## I79_009243 – Methyl-CpG-binding domain protein 3 in Cricetulus griseus

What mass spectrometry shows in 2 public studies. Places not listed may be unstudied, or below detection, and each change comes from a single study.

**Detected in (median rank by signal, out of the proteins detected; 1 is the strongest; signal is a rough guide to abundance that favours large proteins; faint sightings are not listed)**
• CHO-K1GS cells — rank 2100 of 4700 (1 study)
• CHO-K1 cells — rank 2600 of 5000 (2 studies, 2300 to 2800)

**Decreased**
• stationary phase (168 h) vs exponential growth phase (96 h), in non-antibody-producing CHO-K1GS cells grown in shake-flask culture: 1.9× (n=4)